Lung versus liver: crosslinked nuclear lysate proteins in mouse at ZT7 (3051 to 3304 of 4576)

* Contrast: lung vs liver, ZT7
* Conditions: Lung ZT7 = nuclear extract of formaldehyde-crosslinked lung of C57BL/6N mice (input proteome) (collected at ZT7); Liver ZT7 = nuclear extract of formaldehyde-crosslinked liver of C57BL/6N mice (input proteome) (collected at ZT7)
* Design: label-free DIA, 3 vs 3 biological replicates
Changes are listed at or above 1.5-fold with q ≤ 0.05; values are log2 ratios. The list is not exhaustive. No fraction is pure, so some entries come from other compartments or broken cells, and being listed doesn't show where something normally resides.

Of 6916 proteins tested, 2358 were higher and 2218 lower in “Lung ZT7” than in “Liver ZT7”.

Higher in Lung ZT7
* Mob4 – MOB-like protein phocein [Q6PEB6]; +1.4, 3/3 agree, q=5e-05
* Ndufb10 – NADH dehydrogenase [ubiquinone] 1 beta subcomplex subunit 10 [Q9DCS9]; +1.4, 3/3 agree, q=0.0006
* Ndufb4 – NADH dehydrogenase [ubiquinone] 1 beta subcomplex subunit 4 [Q9CQC7]; +1.4, 3/3 agree, q=0.0001
* Ltbr – Tumor necrosis factor receptor superfamily member 3 [P50284]; +1.4, 3/3 agree, q=0.006
* Ppp2r1a – Serine/threonine-protein phosphatase 2A 65 kDa regulatory subunit A alpha isoform [Q76MZ3]; +1.4, 3/3 agree, q=0.003
* Arl8a – ADP-ribosylation factor-like protein 8A [Q8VEH3]; +1.4, 3/3 agree, q=0.003
* Kif5b – Kinesin-1 heavy chain [Q61768]; +1.4, 3/3 agree, q=0.0002
* Adcy9 – Adenylate cyclase type 9 [P51830]; +1.4, 3/3 agree, q=0.0004
* Peak1 – Inactive tyrosine-protein kinase PEAK1 [Q69Z38]; +1.4, 3/3 agree, q=5e-05
* Mcrip1 – Mapk-regulated corepressor-interacting protein 1 [Q3UGS4]; +1.4, 3/3 agree, q=0.0002
* Rbks – Ribokinase [Q8R1Q9]; +1.4, 2/2 agree, q=0.02
* Unc119 – Protein unc-119 homolog A [Q9Z2R6]; +1.4, 3/3 agree, q=0.002
* B4galt1 – Beta-1,4-galactosyltransferase 1 [P15535]; +1.4, 3/3 agree, q=0.02
* Limk2 – LIM domain kinase 2 [O54785]; +1.4, 3/3 agree, q=0.008
* Diablo – Diablo IAP-binding mitochondrial protein [Q9JIQ3]; +1.4, 3/3 agree, q=0.02
* Pdlim4 – PDZ and LIM domain protein 4 [P70271]; +1.4, 3/3 agree, q=0.0003
* Dctn1 – Dynactin subunit 1 [O08788]; +1.4, 3/3 agree, q=0.0001
* Myo1b – Unconventional myosin-Ib [P46735]; +1.4, 3/3 agree, q=4e-05
* Ptk2 – Focal adhesion kinase 1 [P34152]; +1.4, 3/3 agree, q=9e-05
* Unk – RING finger protein unkempt homolog [Q8BL48]; +1.4, 3/3 agree, q=0.001
* Slc6a6 – Sodium- and chloride-dependent taurine transporter [O35316]; +1.4, 3/3 agree, q=0.02
* Ralbp1 – RalA-binding protein 1 [Q62172]; +1.4, 3/3 agree, q=0.0003
* Sun1 – SUN domain-containing protein 1 [Q9D666]; +1.4, 3/3 agree, q=0.0001
* Capzb – F-actin-capping protein subunit beta [P47757]; +1.4, 3/3 agree, q=9e-05
* Wasf2 – Actin-binding protein WASF2 [Q8BH43]; +1.4, 3/3 agree, q=5e-05
* Q8C3W1 – Uncharacterized protein C1orf198 homolog; +1.4, 3/3 agree, q=0.002
* Cc2d1b – Coiled-coil and C2 domain-containing protein 1B [Q8BRN9]; +1.4, 3/3 agree, q=0.005
* Trappc2l – Trafficking protein particle complex subunit 2-like protein [Q9JME7]; +1.4, 3/3 agree, q=0.009
* Cox17 – Cytochrome c oxidase copper chaperone [P56394]; +1.4, 3/3 agree, q=0.002
* Ranbp1 – Ran-specific GTPase-activating protein [P34022]; +1.4, 3/3 agree, q=0.0001
* Thsd1 – Thrombospondin type-1 domain-containing protein 1 [Q9JM61]; +1.4, 3/3 agree, q=0.003
* Asap2 – Arf-GAP with SH3 domain, ANK repeat and PH domain-containing protein 2 [Q7SIG6]; +1.4, 3/3 agree, q=0.0002
* Cfd – Complement factor D [P03953]; +1.4, 3/3 agree, q=0.0002
* Urm1 – Ubiquitin-related modifier 1 [Q9D2P4]; +1.4, 3/3 agree, q=0.008
* Anp32b – Acidic leucine-rich nuclear phosphoprotein 32 family member B [Q9EST5]; +1.4, 3/3 agree, q=0.0002
* Cpn2 – Carboxypeptidase N subunit 2 [Q9DBB9]; +1.4, 3/3 agree, q=0.0004
* Stk4 – Serine/threonine-protein kinase 4 [Q9JI11]; +1.4, 3/3 agree, q=0.0001
* Ppme1 – Protein phosphatase methylesterase 1 [Q8BVQ5]; +1.4, 3/3 agree, q=0.003
* Tsn – Translin [Q62348]; +1.3, 3/3 agree, q=0.0002
* Dock7 – Dedicator of cytokinesis protein 7 [Q8R1A4]; +1.3, 3/3 agree, q=6e-05
* Fhl3 – Four and a half LIM domains protein 3 [Q9R059]; +1.3, 3/3 agree, q=0.004
* Aak1 – AP2-associated protein kinase 1 [Q3UHJ0]; +1.3, 3/3 agree, q=0.0001
* Ppp1r18 – Phostensin [Q8BQ30]; +1.3, 3/3 agree, q=0.004
* Tsnax – Translin-associated protein X [Q9QZE7]; +1.3, 3/3 agree, q=0.0002
* Wdr37 – WD repeat-containing protein 37 [Q8CBE3]; +1.3, 3/3 agree, q=0.001
* Man2c1 – Alpha-mannosidase 2C1 [Q91W89]; +1.3, 3/3 agree, q=0.003
* Rell1 – RELT-like protein 1 [Q8K2J7]; +1.3, 3/3 agree, q=0.0008
* Sgta – Small glutamine-rich tetratricopeptide repeat-containing protein alpha [Q8BJU0]; +1.3, 3/3 agree, q=0.005
* Dennd2a – DENN domain-containing protein 2A [Q8C4S8]; +1.3, 3/3 agree, q=0.01
* Actr1b – Beta-centractin [Q8R5C5]; +1.3, 3/3 agree, q=0.0001
* Tmem63b – Mechanosensitive cation channel TMEM63B [Q3TWI9]; +1.3, 3/3 agree, q=0.01
* Cd99l2 – CD99 antigen-like protein 2 [Q8BIF0]; +1.3, 3/3 agree, q=0.0003
* Apaf1 – Apoptotic protease-activating factor 1 [O88879]; +1.3, 3/3 agree, q=0.003
* Abi1 – Abl interactor 1 [Q8CBW3]; +1.3, 3/3 agree, q=0.0002
* Tfg – TFG protein [Q9Z1A1]; +1.3, 3/3 agree, q=0.0003
* Ccdc126 – Coiled-coil domain-containing protein 126 [Q8BIS8]; +1.3, 3/3 agree, q=0.01
* Cul7 – Cullin-7 [Q8VE73]; +1.3, 3/3 agree, q=0.03
* Chmp5 – Charged multivesicular body protein 5 [Q9D7S9]; +1.3, 3/3 agree, q=0.0003
* Cfp – Properdin [P11680]; +1.3, 3/3 agree, q=0.0009
* Prkaa1 – 5'-AMP-activated protein kinase catalytic subunit alpha-1 [Q5EG47]; +1.3, 3/3 agree, q=0.001
* Zfyve16 – Zinc finger FYVE domain-containing protein 16 [Q80U44]; +1.3, 3/3 agree, q=0.001
* Cflar – CASP8 and FADD-like apoptosis regulator [O35732]; +1.3, 3/3 agree, q=0.008
* Strn4 – Striatin-4 [P58404]; +1.3, 3/3 agree, q=0.0001
* Pfdn4 – Isoform of Q3UWL8, Prefoldin subunit 4 [E9Q6U4]; +1.3, 3/3 agree, q=0.0003
* Cast – Calpastatin [P51125]; +1.3, 3/3 agree, q=0.0004
* Mff – Mitochondrial fission factor [Q6PCP5]; +1.3, 3/3 agree, q=0.0003
* Arpp19 – cAMP-regulated phosphoprotein 19 [P56212]; +1.3, 3/3 agree, q=0.0001
* Cybc1 – Cytochrome b-245 chaperone 1 [Q3TYS2]; +1.3, 3/3 agree, q=0.0001
* Pyhin1 – Pyrin and HIN domain-containing protein 1 [Q8BV49]; +1.3, 3/3 agree, q=0.0005
* Nrdc – Nardilysin [Q8BHG1]; +1.3, 3/3 agree, q=0.002
* Chmp1a – Charged multivesicular body protein 1a [Q921W0]; +1.3, 3/3 agree, q=0.004
* Rin3 – Ras and Rab interactor 3 [P59729]; +1.3, 3/3 agree, q=0.004
* Bacc1 – BPTF-associated chromatin complex component 1 [Q9DCT6]; +1.3, 3/3 agree, q=0.004
* Gsk3a – Glycogen synthase kinase-3 alpha [Q2NL51]; +1.3, 3/3 agree, q=0.002
* Igkv10-96 – Immunoglobulin kappa variable 10-96 [A0A140T8M1]; +1.3, 2/2 agree, q=0.006
* Daam1 – Disheveled-associated activator of morphogenesis 1 [Q8BPM0]; +1.3, 3/3 agree, q=6e-05
* Twf1 – Twinfilin-1 [Q91YR1]; +1.3, 3/3 agree, q=0.0003
* Arhgap29 – Rho GTPase-activating protein 29 [Q8CGF1]; +1.3, 3/3 agree, q=0.0003
* Tom1l2 – TOM1-like protein 2 [Q5SRX1]; +1.3, 3/3 agree, q=0.0005
* Rab18 – Ras-related protein Rab-18 [P35293]; +1.3, 3/3 agree, q=0.005
* Ppm1g – Protein phosphatase 1G [Q61074]; +1.3, 3/3 agree, q=0.01
* Apoc1 – Apolipoprotein C-I [P34928]; +1.3, 3/3 agree, q=0.004
* Lama1 – Laminin subunit alpha-1 [P19137]; +1.3, 3/3 agree, q=0.03
* Lman2l – VIP36-like protein [P59481]; +1.3, 3/3 agree, q=0.01
* Aldh1a1 – Aldehyde dehydrogenase 1A1 [P24549]; +1.3, 3/3 agree, q=0.0006
* Cep170 – Centrosomal protein of 170 kDa [Q6A065]; +1.3, 3/3 agree, q=0.0002
* Pgp – Glycerol-3-phosphate phosphatase [Q8CHP8]; +1.3, 3/3 agree, q=0.0001
* Utrn – Utrophin [E9Q6R7]; +1.3, 3/3 agree, q=0.0004
* Mettl1 – tRNA (guanine-N(7)-)-methyltransferase [Q9Z120]; +1.3, 3/3 agree, q=0.009
* Arap2 – Arf-GAP with Rho-GAP domain, ANK repeat and PH domain-containing protein 2 [Q8BZ05]; +1.3, 3/3 agree, q=0.001
* Cdc42bpa – Serine/threonine-protein kinase MRCK alpha [Q3UU96]; +1.3, 3/3 agree, q=0.01
* Epb41l4b – Band 4.1-like protein 4B [Q9JMC8]; +1.3, 3/3 agree, q=0.0001
* Rabgap1 – Rab GTPase-activating protein 1 [A2AWA9]; +1.3, 3/3 agree, q=0.01
* Fmnl2 – Formin-like protein 2 [A2APV2]; +1.3, 3/3 agree, q=0.001
* Uba6 – Ubiquitin-like modifier-activating enzyme 6 [Q8C7R4]; +1.3, 3/3 agree, q=0.006
* Idh3a – Isocitrate dehydrogenase [NAD] subunit alpha, mitochondrial [Q9D6R2]; +1.3, 3/3 agree, q=0.0006
* M6pr – Cation-dependent mannose-6-phosphate receptor [P24668]; +1.3, 3/3 agree, q=0.002
* Wdr48 – WD repeat-containing protein 48 [Q8BH57]; +1.3, 3/3 agree, q=0.0004
* Rab5b – Ras-related protein Rab-5B [P61021]; +1.3, 3/3 agree, q=0.003
* Creb1 – Cyclic AMP-responsive element-binding protein 1 [Q01147]; +1.3, 3/3 agree, q=0.0007
* Rab21 – Ras-related protein Rab-21 [P35282]; +1.3, 3/3 agree, q=0.0001
* Ppia – Peptidyl-prolyl cis-trans isomerase A [P17742]; +1.3, 3/3 agree, q=5e-05
* Ndufs4 – NADH dehydrogenase [ubiquinone] iron-sulfur protein 4, mitochondrial [Q9CXZ1]; +1.3, 3/3 agree, q=0.006
* Hsp90b1 – Endoplasmin [P08113]; +1.3, 3/3 agree, q=0.0009
* Ap1g2 – AP-1 complex subunit gamma-like 2 [O88512]; +1.3, 3/3 agree, q=0.03
* Hpgd – 15-hydroxyprostaglandin dehydrogenase [NAD(+)] [Q8VCC1]; +1.3, 3/3 agree, q=0.0002
* Txnrd3 – Thioredoxin reductase 3 [Q99MD6]; +1.3, 3/3 agree, q=0.0007
* Cyba – Cytochrome b-245 light chain [Q61462]; +1.3, 3/3 agree, q=0.0007
* Ambp – Protein AMBP [Q07456]; +1.3, 3/3 agree, q=0.0004
* Cyp20a1 – Cytochrome P450 20A1 [Q8BKE6]; +1.3, 3/3 agree, q=0.0009
* Pde3a – cGMP-inhibited 3',5'-cyclic phosphodiesterase 3A [Q9Z0X4]; +1.3, 3/3 agree, q=0.0003
* Rab22a – Ras-related protein Rab-22A [P35285]; +1.3, 3/3 agree, q=0.001
* Gba1 – Lysosomal acid glucosylceramidase [P17439]; +1.3, 3/3 agree, q=0.003
* Nrbp2 – Nuclear receptor-binding protein 2 [Q91V36]; +1.3, 3/3 agree, q=0.002
* Rab1b – Ras-related protein Rab-1B [Q9D1G1]; +1.3, 3/3 agree, q=0.0006
* Mdm1 – Nuclear protein MDM1 [Q9D067]; +1.3, 3/3 agree, q=0.003
* Sumo2 – Small ubiquitin-related modifier 2 [P61957]; +1.3, 3/3 agree, q=0.0004
* Mob2 – MOB kinase activator 2 [Q8VI63]; +1.3, 3/3 agree, q=0.02
* Mtmr2 – Phosphatidylinositol-3,5-bisphosphate 3-phosphatase MTMR2 [Q9Z2D1]; +1.3, 3/3 agree, q=0.01
* Fryl – FRY like transcription coactivator [F8VQ05]; +1.3, 3/3 agree, q=0.003
* Usp14 – Ubiquitin carboxyl-terminal hydrolase 14 [Q9JMA1]; +1.3, 3/3 agree, q=0.04
* Ddx54 – ATP-dependent RNA helicase DDX54 [Q8K4L0]; +1.3, 3/3 agree, q=0.002
* Rab2a – Ras-related protein Rab-2A [P53994]; +1.3, 3/3 agree, q=5e-05
* Arap1 – Arf-GAP with Rho-GAP domain, ANK repeat and PH domain-containing protein 1 [Q4LDD4]; +1.3, 3/3 agree, q=0.0001
* Abhd16a – Phosphatidylserine lipase ABHD16A [Q9Z1Q2]; +1.3, 3/3 agree, q=0.002
* Cdkn1b – Cyclin-dependent kinase inhibitor 1B [P46414]; +1.3, 3/3 agree, q=0.0002
* Dctn2 – Dynactin subunit 2 [Q99KJ8]; +1.3, 3/3 agree, q=5e-05

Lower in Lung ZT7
* Rabggta – Geranylgeranyl transferase type-2 subunit alpha [Q9JHK4]; -1.2, 3/3 agree, q=0.0007
* Prpf38a – Pre-mRNA-splicing factor 38A [Q4FK66]; -1.2, 3/3 agree, q=0.003
* Sf3a1 – Splicing factor 3A subunit 1 [Q8K4Z5]; -1.2, 3/3 agree, q=0.002
* Ybx1 – Y-box-binding protein 1 [P62960]; -1.2, 3/3 agree, q=0.0007
* Acad10 – Acyl-CoA dehydrogenase family member 10 [Q8K370]; -1.2, 3/3 agree, q=0.0001
* Mrpl47 – Large ribosomal subunit protein uL29m [Q8K2Y7]; -1.2, 3/3 agree, q=0.003
* Fbxo3 – F-box only protein 3 [Q9DC63]; -1.2, 3/3 agree, q=0.0004
* Ccdc12 – Coiled-coil domain-containing protein 12 [Q8R344]; -1.2, 3/3 agree, q=0.003
* Mon1a – Vacuolar fusion protein MON1 homolog A [Q6PDG8]; -1.2, 3/3 agree, q=0.03
* Suox – Sulfite oxidase, mitochondrial [Q8R086]; -1.2, 3/3 agree, q=0.0005
* Mrps6 – Small ribosomal subunit protein bS6m [P58064]; -1.2, 3/3 agree, q=0.0001
* Mrpl13 – Large ribosomal subunit protein uL13m [Q9D1P0]; -1.2, 3/3 agree, q=0.0002
* Senp3 – Sentrin-specific protease 3 [Q9EP97]; -1.2, 2/2 agree, q=0.003
* Cpsf2 – Cleavage and polyadenylation specificity factor subunit 2 [O35218]; -1.2, 3/3 agree, q=0.0005
* Eif2b5 – Translation initiation factor eIF2B subunit epsilon [Q8CHW4]; -1.2, 3/3 agree, q=0.0005
* Ccnt2 – Cyclin-T2 [Q7TQK0]; -1.2, 2/2 agree, q=0.04
* Nup98 – Nuclear pore complex protein Nup98-Nup96 [Q6PFD9]; -1.2, 3/3 agree, q=0.0002
* Wac – WW domain-containing adapter protein with coiled-coil [Q924H7]; -1.2, 3/3 agree, q=0.01
* Cnbp – CCHC-type zinc finger nucleic acid binding protein [P53996]; -1.2, 3/3 agree, q=8e-05
* Rif1 – Telomere-associated protein RIF1 [Q6PR54]; -1.2, 2/2 agree, q=0.01
* Rfx5 – DNA-binding protein Rfx5 [Q9JL61]; -1.2, 3/3 agree, q=0.001
* Srprb – Signal recognition particle receptor subunit beta [P47758]; -1.2, 3/3 agree, q=0.003
* Ddx1 – ATP-dependent RNA helicase DDX1 [Q91VR5]; -1.2, 3/3 agree, q=0.0002
* Bcas2 – Pre-mRNA-splicing factor SPF27 [Q9D287]; -1.2, 3/3 agree, q=0.003
* Ttc27 – Tetratricopeptide repeat protein 27 [Q8CD92]; -1.2, 2/2 agree, q=0.01
* Nup88 – Nuclear pore complex protein Nup88 [Q8CEC0]; -1.2, 3/3 agree, q=0.0002
* Ufl1 – E3 UFM1-protein ligase 1 [Q8CCJ3]; -1.2, 3/3 agree, q=0.0001
* Luc7l2 – Putative RNA-binding protein Luc7-like 2 [Q7TNC4]; -1.2, 3/3 agree, q=0.006
* Echdc1 – Ethylmalonyl-CoA decarboxylase [Q9D9V3]; -1.2, 3/3 agree, q=0.0003
* Med15 – Mediator of RNA polymerase II transcription subunit 15 [Q924H2]; -1.2, 3/3 agree, q=0.01
* Mrps22 – Small ribosomal subunit protein mS22 [Q9CXW2]; -1.2, 3/3 agree, q=0.0005
* Mfn1 – Mitofusin-1 [Q811U4]; -1.2, 3/3 agree, q=0.0008
* Ints14 – Integrator complex subunit 14 [Q8R3P6]; -1.2, 3/3 agree, q=0.0009
* Jmjd1c – Probable JmjC domain-containing histone demethylation protein 2C [Q69ZK6]; -1.2, 3/3 agree, q=0.02
* Ppig – Peptidyl-prolyl cis-trans isomerase G [A2AR02]; -1.2, 3/3 agree, q=0.0003
* Eprs1 – Bifunctional glutamate/proline--tRNA ligase [Q8CGC7]; -1.2, 3/3 agree, q=0.0005
* Gtf2e1 – General transcription factor IIE subunit 1 [Q9D0D5]; -1.2, 3/3 agree, q=0.01
* Rbm14 – RNA-binding protein 14 [Q8C2Q3]; -1.2, 3/3 agree, q=0.0002
* Ccar1 – Cell division cycle and apoptosis regulator protein 1 [Q8CH18]; -1.2, 3/3 agree, q=0.0003
* Emc1 – ER membrane protein complex subunit 1 [Q8C7X2]; -1.2, 3/3 agree, q=0.002
* Insr – Insulin receptor [P15208]; -1.1, 3/3 agree, q=0.0002
* Setd2 – Histone-lysine N-methyltransferase SETD2 [E9Q5F9]; -1.1, 3/3 agree, q=0.01
* Prkdc – DNA-dependent protein kinase catalytic subunit [P97313]; -1.1, 3/3 agree, q=0.02
* Pelp1 – Proline-, glutamic acid- and leucine-rich protein 1 [Q9DBD5]; -1.1, 3/3 agree, q=0.002
* Galk1 – Galactokinase [Q9R0N0]; -1.1, 3/3 agree, q=0.0002
* Rtp4 – Receptor-transporting protein 4 [Q9ER80]; -1.1, 3/3 agree, q=0.02
* Tcf20 – Transcription factor 20 [Q9EPQ8]; -1.1, 2/2 agree, q=0.04
* Snrpd3 – Small nuclear ribonucleoprotein Sm D3 [P62320]; -1.1, 3/3 agree, q=0.008
* Eftud2 – 116 kDa U5 small nuclear ribonucleoprotein component [O08810]; -1.1, 3/3 agree, q=0.0001
* Mrpl28 – Large ribosomal subunit protein bL28m [Q9D1B9]; -1.1, 3/3 agree, q=0.002
* 2900026A02Rik – Isoform of Q8BRV5, RIKEN cDNA 2900026A02 gene [A0A1B0GR85]; -1.1, 3/3 agree, q=0.0003
* Trim24 – Transcription intermediary factor 1-alpha [Q64127]; -1.1, 2/2 agree, q=0.008
* Emc2 – ER membrane protein complex subunit 2 [Q9CRD2]; -1.1, 3/3 agree, q=0.0003
* Mbl1 – Mannose-binding protein A [P39039]; -1.1, 3/3 agree, q=0.0005
* Bri3bp – BRI3-binding protein [Q8BXV2]; -1.1, 3/3 agree, q=0.0007
* Dis3 – Exosome complex exonuclease RRP44 [Q9CSH3]; -1.1, 3/3 agree, q=0.0003
* Dcakd – Dephospho-CoA kinase domain-containing protein [Q8BHC4]; -1.1, 3/3 agree, q=0.0003
* Mocos – Molybdenum cofactor sulfurase [Q14CH1]; -1.1, 3/3 agree, q=0.005
* Acadvl – Very long-chain specific acyl-CoA dehydrogenase, mitochondrial [P50544]; -1.1, 3/3 agree, q=0.004
* Hnrnpc – Heterogeneous nuclear ribonucleoproteins C1/C2 [Q9Z204]; -1.1, 3/3 agree, q=0.0007
* Usp33 – Ubiquitin carboxyl-terminal hydrolase 33 [Q8R5K2]; -1.1, 3/3 agree, q=0.002
* Hint1 – Adenosine 5'-monophosphoramidase HINT1 [P70349]; -1.1, 3/3 agree, q=0.002
* Aifm1 – Apoptosis-inducing factor 1, mitochondrial [Q9Z0X1]; -1.1, 3/3 agree, q=0.0007
* Esd – S-formylglutathione hydrolase [Q9R0P3]; -1.1, 3/3 agree, q=0.0003
* Gle1 – mRNA export factor GLE1 [Q8R322]; -1.1, 3/3 agree, q=0.003
* Atad3a – ATPase family AAA domain-containing protein 3A [Q925I1]; -1.1, 3/3 agree, q=0.0004
* Tmem30a – Cell cycle control protein 50A [Q8VEK0]; -1.1, 3/3 agree, q=0.002
* Rnps1 – RNA-binding protein with serine-rich domain 1 [Q99M28]; -1.1, 3/3 agree, q=0.004
* Clk3 – Dual specificity protein kinase CLK3 [O35492]; -1.1, 3/3 agree, q=0.001
* Fam98c – Family with sequence similarity 98, member C [E9PYD1]; -1.1, 3/3 agree, q=0.002
* Mpc1 – Mitochondrial pyruvate carrier 1 [P63030]; -1.1, 3/3 agree, q=0.005
* Sec16a – Protein transport protein Sec16A [E9QAT4]; -1.1, 3/3 agree, q=0.0001
* Pmpcb – Mitochondrial-processing peptidase subunit beta [Q9CXT8]; -1.1, 3/3 agree, q=0.0003
* Zfr – Zinc finger RNA-binding protein [O88532]; -1.1, 3/3 agree, q=0.0002
* Ppa1 – Inorganic pyrophosphatase [Q9D819]; -1.1, 3/3 agree, q=0.002
* Eci2 – Enoyl-CoA delta isomerase 2 [Q9WUR2]; -1.1, 3/3 agree, q=0.002
* Pcyt1a – Choline-phosphate cytidylyltransferase A [P49586]; -1.1, 3/3 agree, q=0.0001
* Ddx46 – Probable ATP-dependent RNA helicase DDX46 [Q569Z5]; -1.1, 3/3 agree, q=0.0002
* Rnf213 – E3 ubiquitin-protein ligase RNF213 [E9Q555]; -1.1, 3/3 agree, q=9e-05
* Cir1 – Corepressor interacting with RBPJ 1 [Q9DA19]; -1.1, 2/2 agree, q=0.03
* Nrbf2 – Nuclear receptor-binding factor 2 [Q8VCQ3]; -1.1, 3/3 agree, q=0.003
* Mrpl33 – Large ribosomal subunit protein bL33m [Q9CQP0]; -1.1, 3/3 agree, q=0.005
* Pgap1 – GPI inositol-deacylase [Q3UUQ7]; -1.1, 3/3 agree, q=0.0005
* Gtf3c4 – General transcription factor 3C polypeptide 4 [Q8BMQ2]; -1.1, 3/3 agree, q=0.0004
* Setd3 – Actin-histidine N-methyltransferase [Q91WC0]; -1.1, 3/3 agree, q=0.0005
* Eif3e – Eukaryotic translation initiation factor 3 subunit E [P60229]; -1.1, 3/3 agree, q=0.0006
* Phka1 – Phosphorylase b kinase regulatory subunit alpha, skeletal muscle isoform [P18826]; -1.1, 3/3 agree, q=0.005
* Alyref – THO complex subunit 4 [O08583]; -1.1, 3/3 agree, q=0.02
* Copg1 – Coatomer subunit gamma-1 [Q9QZE5]; -1.1, 3/3 agree, q=0.0002
* Qdpr – Dihydropteridine reductase [Q8BVI4]; -1.1, 3/3 agree, q=0.0001
* Srsf11 – Isoform of Q3UIX4, Serine and arginine-rich splicing factor 11 [E9Q6E5]; -1.1, 3/3 agree, q=0.003
* Nup153 – Nuclear pore complex protein Nup153 [E9Q3G8]; -1.1, 3/3 agree, q=0.0008
* Supv3l1 – ATP-dependent RNA helicase SUPV3L1, mitochondrial [Q80YD1]; -1.1, 3/3 agree, q=0.0003
* Zfyve26 – Zinc finger FYVE domain-containing protein 26 [Q5DU37]; -1.1, 3/3 agree, q=0.0005
* Gtf2h3 – General transcription factor IIH subunit 3 [Q8VD76]; -1.1, 3/3 agree, q=0.0004
* Skic3 – Superkiller complex protein 3 [F8VPK0]; -1.1, 3/3 agree, q=0.0002
* Ddx47 – Probable ATP-dependent RNA helicase DDX47 [Q9CWX9]; -1.1, 3/3 agree, q=0.03
* Eif2s3x – Eukaryotic translation initiation factor 2 subunit 3, X-linked [Q9Z0N1]; -1.1, 3/3 agree, q=0.0001
* Mrpl38 – Large ribosomal subunit protein mL38 [Q8K2M0]; -1.1, 3/3 agree, q=0.002
* Nup54 – Nuclear pore complex protein Nup54 [Q8BTS4]; -1.1, 3/3 agree, q=0.002
* Pycr3 – Pyrroline-5-carboxylate reductase 3 [Q9DCC4]; -1.1, 3/3 agree, q=7e-05
* Mtmr10 – Myotubularin-related protein 10 [Q7TPM9]; -1.1, 3/3 agree, q=0.005
* Trim6 – Tripartite motif-containing protein 6 [Q8BGE7]; -1.1, 3/3 agree, q=0.01
* Nmt2 – Glycylpeptide N-tetradecanoyltransferase 2 [O70311]; -1.1, 3/3 agree, q=0.0007
* Dusp23 – Dual specificity protein phosphatase 23 [Q6NT99]; -1.1, 3/3 agree, q=0.0002
* Srsf1 – Serine/arginine-rich splicing factor 1 [Q6PDM2]; -1.1, 3/3 agree, q=0.0004
* Ints9 – Integrator complex subunit 9 [Q8K114]; -1.1, 3/3 agree, q=0.001
* Sap30bp – SAP30-binding protein [Q02614]; -1.1, 3/3 agree, q=0.01
* Znf24 – Zinc finger protein 24 [Q91VN1]; -1.1, 3/3 agree, q=0.01
* Exosc7 – Exosome complex exonuclease RRP42 [Q9D0M0]; -1.1, 3/3 agree, q=0.004
* Prpf19 – Pre-mRNA-processing factor 19 [Q99KP6]; -1.1, 3/3 agree, q=0.0003
* Ddx23 – RNA helicase [D3Z0M9]; -1.1, 3/3 agree, q=0.0001
* Ptgr3 – Prostaglandin reductase-3 [Q8BGC4]; -1.1, 3/3 agree, q=0.0001
* Ncbp3 – Nuclear cap-binding protein subunit 3 [Q8BZR9]; -1.1, 3/3 agree, q=0.003
* Rbis – Ribosomal biogenesis factor [Q0VG62]; -1.1, 3/3 agree, q=0.04
* Sphk2 – Sphingosine kinase 2 [Q9JIA7]; -1.1, 3/3 agree, q=0.0004
* Emc4 – ER membrane protein complex subunit 4 [Q9CZX9]; -1.1, 3/3 agree, q=0.0004
* Nup43 – Nucleoporin Nup43 [P59235]; -1.1, 3/3 agree, q=0.006
* Pak1ip1 – p21-activated protein kinase-interacting protein 1 [Q9DCE5]; -1.1, 3/3 agree, q=0.03
* Tufm – Elongation factor Tu, mitochondrial [Q8BFR5]; -1.1, 3/3 agree, q=0.0007
* Cbx8 – Chromobox protein homolog 8 [Q9QXV1]; -1.1, 3/3 agree, q=0.003
* Saraf – Store-operated calcium entry-associated regulatory factor [Q8R3Q0]; -1.1, 3/3 agree, q=0.0007
* Dhx9 – ATP-dependent RNA helicase A [O70133]; -1.1, 3/3 agree, q=9e-05
* Aldh6a1 – Methylmalonate-semialdehyde/malonate-semialdehyde dehydrogenase [acylating], mitochondrial [Q9EQ20]; -1.1, 3/3 agree, q=0.0004
* Cebpb – CCAAT/enhancer-binding protein beta [P28033]; -1.1, 3/3 agree, q=0.0002
* Ncbp2 – Nuclear cap-binding protein subunit 2 [Q9CQ49]; -1.1, 3/3 agree, q=0.005
* Mrpl3 – Large ribosomal subunit protein uL3m [Q99N95]; -1.1, 3/3 agree, q=0.002